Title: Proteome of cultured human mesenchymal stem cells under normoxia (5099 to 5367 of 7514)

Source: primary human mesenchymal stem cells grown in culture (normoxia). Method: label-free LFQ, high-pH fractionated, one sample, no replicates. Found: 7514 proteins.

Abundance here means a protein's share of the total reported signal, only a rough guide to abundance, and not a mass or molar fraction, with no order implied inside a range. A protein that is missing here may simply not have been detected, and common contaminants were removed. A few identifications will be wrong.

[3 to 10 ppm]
  ABCB7
  ABL2
  ABT1
  ACADS
  ACTR5
  ADPRH
  AFF4
  AHR
  AIFM2
  AKNA
  AKT3
  ALDH1A1
  ALG9
  ALKBH4
  AMDHD2
  ANKRD27
  AP4E1
  AP5Z1
  APOH
  APPBP2
  ARHGAP23
  ARID4B
  ATP5MF
  BAD
  BAG1
  BCL11A
  BMI1
  BPHL
  BUB1B
  C11orf96
  C15orf40
  C5orf22
  CALHM5
  CAMK1
  CARD8
  CBLL1
  CCDC59
  CCNK
  CDAN1
  CDC42BPG
  CDCP1
  CDK2
  CDKN2C
  CENPB
  CHM
  CHML
  CHRAC1
  CLCN7
  CLMP
  CLU
  CNOT7
  COMMD10
  COX19
  CRACR2A
  CXorf38
  D2HGDH
  DCBLD2
  DCHS1
  DDX55
  DGCR8
  DGLUCY
  DNAJB2
  DNMT3A
  DNTTIP1
  DOCK4
  DSE
  DTNBP1
  DUSP11
  DYNC1I1
  DYNLT3
  E4F1
  EAPP
  EEF1AKMT1
  ERCC4
  EXT2
  F11R
  FAM111A
  FAM32A
  FAM76A
  FAM78A
  FASTKD2
  FAT1
  FLCN
  FMNL1
  FUNDC2
  GABPA
  GAS7
  GNG11
  GTF3C3
  HDAC3
  HECTD4
  HIF1AN
  HLTF
  HMCES
  HMGA2
  HPS3
  HSBP1
  HYAL3
  IFT172
  IFT81
  INO80
  INPP5K
  INTS5
  IRAK1
  IRF2BPL
  IRS2
  ITGA2B
  ITGAL
  ITPRIP
  JAK2
  KATNA1
  KATNB1
  KCTD18
  KLF16
  KNOP1
  LDAH
  LTBP3
  LUM
  MAN2B2
  MAP4K2
  MAPK8IP3
  MASTL
  MCAT
  MCC
  MCU
  MED17
  MED27
  MEDAG
  METTL2B/METTL2A
  MGAT2
  MGRN1
  MICU2
  MIS12
  MKLN1
  MLLT1
  MLYCD
  MMAA
  MOB2
  MPDU1
  MROH1
  MRPL10
  MRPL22
  MRPL34
  MRPS10
  MTCL2
  MTX3
  MYSM1
  NCAPH2
  NCOA2
  NDUFA13
  NDUFB11
  NDUFB6
  NDUFB8
  NFATC1
  NFATC4
  NHSL1
  NKIRAS2
  NOL3
  NOMO1
  NOPCHAP1
  NPAT
  NQO1
  NSD3
  NSUN4
  NSUN6
  NUP210
  OFD1
  ORC5
  PDE3B
  PEAR1
  PFKFB3
  PHACTR2
  PHF10
  PHF21A
  PHKA2
  PHRF1
  PIGK
  PIK3CD
  PIK3CG
  PIP5K1C
  PLAUR
  PNPLA2
  POLE
  POP7
  PPP2R5A
  PPP3R1
  PRMT9
  PRUNE1
  PRXL2B
  PTPRM
  PTS
  R3HDM1
  RAB43
  RAB9A
  RALGPS2
  RASSF5
  RAVER2
  RCC1L
  RCCD1
  RCOR1
  REEP4
  RGP1
  RHBDF1
  RNF41
  RP2
  RREB1
  RTN4IP1
  SASH1
  SCAMP2
  SENP6
  SENP8
  SEPSECS
  SFT2D3
  SH3PXD2A
  SH3RF1
  SHROOM2
  SLC25A12
  SLC25A4
  SLC7A6OS
  SMYD3
  SNX15
  SPATA2L
  SPINK2
  SPIRE1
  SSNA1
  STAT5B
  STIM2
  STK25
  SUDS3
  SYNJ1
  TAPT1
  TBC1D1
  TBC1D20
  TBC1D22B
  TENT4B
  TEPSIN
  TEX264
  TFB1M
  TGFB1
  TGFB2
  TM9SF1
  TMEM126A
  TMSB15B/TMSB15A
  TRIM47
  TTL
  TUBGCP6
  TWSG1
  TXNL4A
  UBE2F
  UBE2Q2
  UNG
  UTP23
  VEZT
  VLDLR
  VMA22
  VMP1
  VPS13B
  VWA5A
  ZBTB48
  ZDHHC17
  ZFX
  ZGPAT
  ZMAT3
  ZNF185
  ZNF414
  ZNF618
  ZNF740
  ZNF773
  ZZZ3